== PDR5 (Pleiotropic ABC efflux transporter of multiple drugs), Saccharomyces cerevisiae ==

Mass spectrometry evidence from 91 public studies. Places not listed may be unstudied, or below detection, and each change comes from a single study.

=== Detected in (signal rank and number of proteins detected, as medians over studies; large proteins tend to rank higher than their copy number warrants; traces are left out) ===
  cultured cells; rank 580 of 3200 (66 studies, middle half 350 to 1000)

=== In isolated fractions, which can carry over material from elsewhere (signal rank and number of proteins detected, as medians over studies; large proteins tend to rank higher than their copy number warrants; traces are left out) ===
  cultured cells, vacuolar membrane; rank 18 of 2600 (1 study)
  cultured cells, carbonate-washed membranes; rank 22 of 2900 (1 study)
  cultured cells, crude membranes; rank 120 of 3500 (1 study)
  cultured cells, ER membranes, Elo3 immunoisolation; rank 110 of 2100 (1 study)
  cultured cells, ribosomes; rank 100 of 1900 (1 study)
  cultured cells, chromatin; rank 160 of 4300 (2 studies, 21 to 290)
  cultured cells, pellet fraction (high molecular weight complexes); rank 69 of 830 (1 study)
  cultured cells, ER membranes, Rtn1 immunoisolation; rank 120 of 1600 (1 study)
  cultured cells, nucleus; rank 190 of 3400 (2 studies, 33 to 340)
  cultured cells, vacuoles; rank 170 of 1600 (4 studies, 77 to 440)
  cultured cells, insoluble fraction; rank 260 of 3000 (2 studies, 130 to 390)
  cultured cells, mitochondria; rank 360 of 2800 (3 studies, 53 to 420)
  cultured cells, 12,000 g pellet; rank 530 of 3600 (1 study)
  cultured cells, 6,000 g pellet; rank 620 of 4000 (1 study)
  cultured cells, 1,000 g pellet; rank 750 of 3900 (1 study)
  cultured cells, 3,000 g pellet; rank 750 of 3900 (1 study)

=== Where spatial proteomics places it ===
  plasma membrane; yeast cells

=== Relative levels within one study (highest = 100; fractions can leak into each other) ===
  fractions of cultured cells: ER membranes, Rtn1 immunoisolation 100, carbonate-washed membranes 91, crude membranes 37, whole 21
  fractions of cultured cells: 100 kDa filter retentate 100, 30 kDa filter retentate 5, 50 kDa filter retentate 2
  fractions of cultured cells: 6,000 g pellet 100, 3,000 g pellet 99, 12,000 g pellet 94, 1,000 g pellet 93, down to 78,000 g pellet 1

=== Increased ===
  rpn4 deletion vs wild type, both untreated — wild-type Saccharomyces cerevisiae cells grown in SCD medium — 2.5-fold (n=4)
  ups1Δ vs wild type — Saccharomyces cerevisiae cells grown in synthetic complete glucose medium — 3-fold (n=4)
  30 min recovery vs YPE growth, wild type — Saccharomyces cerevisiae cells — 1.8-fold (n=3)
  2 h recovery vs YPE growth, wild type — Saccharomyces cerevisiae cells — 3.2-fold (n=3)
  spe1 deletion vs wild type, both under 6 h nitrogen starvation — Saccharomyces cerevisiae BY4741 yeast cells — 2.7-fold (n=4)
  PMR1 deletion vs wild type — Saccharomyces cerevisiae cells grown on synthetic minimal glucose medium for 24 h — 1.4-fold (n=3)
  8 mM DTT (2 h) vs untreated — whole-cell homogenate of Saccharomyces cerevisiae (strain SSY122) cells grown in SCD medium — 1.9-fold (n=3)
  PSD1 overexpression import stress vs no stress — whole-cell lysates of W303 yeast expressing V5-Pdr3 — 1.7-fold (n=3)

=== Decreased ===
  46 °C for 10 min vs 25 °C — soluble fraction of Saccharomyces cerevisiae cultures — 2.7-fold (n=3)
  Zeocin vs untreated, in wild-type cells — chromatin fraction of alpha-factor G1-arrested Saccharomyces cerevisiae cells — 1.3-fold (n=3)
  41°C for 4 h vs 25°C, in wild-type — Saccharomyces cerevisiae BY4741 cells grown in YPD — 2.9-fold (n=3)
  tif51A-3 eIF5A mutant vs wild-type, both at 25°C — Saccharomyces cerevisiae BY4741 cells grown in YPD — 2.4-fold (n=3)
  desiccated and rehydrated soluble fraction vs total lysate — clarified lysate of Saccharomyces cerevisiae BY4742 cells from log-phase culture — 4.1-fold (n=3)
  oleate vs glucose as carbon source — whole cells of Saccharomyces cerevisiae strain BY4741 — 2.4-fold (n=4)

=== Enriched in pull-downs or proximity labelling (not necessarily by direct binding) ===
  GFP-Sgt1 pull-down vs GFP alone, at 30 °C — anti-GFP pull-downs from Saccharomyces cerevisiae cells expressing GFP or GFP-Sgt1 — 2.1-fold (n=4)
  GFP-Sgt1 pull-down vs GFP alone, after heat shock at 42 °C for 30 min — anti-GFP pull-downs from Saccharomyces cerevisiae cells expressing GFP or GFP-Sgt1 — 2.2-fold (n=4)
  eGFP-Atg8 pull-down (wild-type Ede1) vs untagged control — anti-GFP pull-downs from rapamycin-treated Saccharomyces cerevisiae cells — 11-fold (n=4)
  TurboID-HA-Emc6 streptavidin pull-down vs TurboID-HA-Sbh1 control, both with ABOLISH — streptavidin pull-downs from Saccharomyces cerevisiae cells expressing TurboID-HA-tagged proteins with the ABOLISH auxin-inducible degron system for the endogenous biotin ligase, grown with biotin and auxin — 5.7-fold (n=3)
  His-Hsc82 pull-down vs untagged strain pull-down — cobalt-affinity pull-downs from UV-irradiated Saccharomyces cerevisiae W303 cells — 2.3-fold (n=3)
  V5-Pdr3 pull-down vs untagged control, both under import stress — anti-V5 pull-downs of V5-Pdr3 from W303 yeast cells vs anti-V5 pull-downs from W303 yeast cells (no V5 tag control) — quantified only in import stress (n=2)

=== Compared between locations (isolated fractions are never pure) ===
  pellet vs supernatant fraction, unstressed — high-speed sedimentation fractions of cross-linked lysate of Saccharomyces cerevisiae cells expressing Myc-tagged Tpk3 — 18-fold higher (n=3)
  Elo3-isolated ER membranes vs whole cell lysate — Saccharomyces cerevisiae cells expressing Elo3 bait grown in SCD complete medium — 8.9-fold higher (n=3)
  Rtn1-isolated ER membranes vs whole cell lysate — Saccharomyces cerevisiae cells expressing Rtn1 bait grown in SCD complete medium — 9.4-fold higher (n=3)

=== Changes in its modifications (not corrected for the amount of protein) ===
  S103 phosphorylation (P33302): rapamycin for 1 h vs untreated, in npr1 deletion cells — Saccharomyces cerevisiae cells grown in synthetic dextrose complete medium — 1.8-fold higher (n=3)
  S475 phosphorylation (P33302): PKA inhibitor vs untreated, under heat shock — Saccharomyces cerevisiae cells grown in SD medium — 7.8-fold higher (n=3)
  S54 phosphorylation (P33302): nitrogen starvation vs exponential growth, wild type — Saccharomyces cerevisiae wild-type cells grown in synthetic dextrose complete medium — 2.4-fold lower (n=6)
  S70 phosphorylation (P33302): nitrogen starvation vs exponential growth, wild type — Saccharomyces cerevisiae wild-type cells grown in synthetic dextrose complete medium — 1.6-fold lower (n=6)
  S837 and/or S840 phosphorylation (P33302): 8 days of starvation vs exponential growth, both untreated — Saccharomyces cerevisiae cells grown in SD medium — quantified only in exponential untreated (n=3)
  S837 and/or S840 phosphorylation (P33302): heat shock vs exponential growth, both untreated — Saccharomyces cerevisiae cells grown in SD medium — 2.2-fold higher (n=3)
  S837 and/or S840 phosphorylation (P33302): starvation vs exponential growth — Saccharomyces cerevisiae BY4741 cells — 20-fold lower (n=2)
  S841 phosphorylation (P33302): starvation vs exponential growth — Saccharomyces cerevisiae BY4741 cells — 66-fold lower (n=2)
  S849 phosphorylation (P33302): PKA inhibitor vs untreated, under heat shock — Saccharomyces cerevisiae cells grown in SD medium — 15-fold higher (n=3)
  S849 phosphorylation (P33302): starvation vs exponential growth — Saccharomyces cerevisiae BY4741 cells — quantified only in Exponential (n=2)
  S850 phosphorylation (P33302): PKA inhibitor vs untreated, under heat shock — Saccharomyces cerevisiae cells grown in SD medium — 15-fold higher (n=3)
  S850 phosphorylation (P33302): starvation vs exponential growth — Saccharomyces cerevisiae BY4741 cells — quantified only in Exponential (n=2)
  S854 phosphorylation (P33302): starvation vs exponential growth — Saccharomyces cerevisiae BY4741 cells — 3.1-fold lower (n=2)
  T51 phosphorylation (P33302): nitrogen starvation vs exponential growth, wild type — Saccharomyces cerevisiae wild-type cells grown in synthetic dextrose complete medium — 1.6-fold lower (n=6)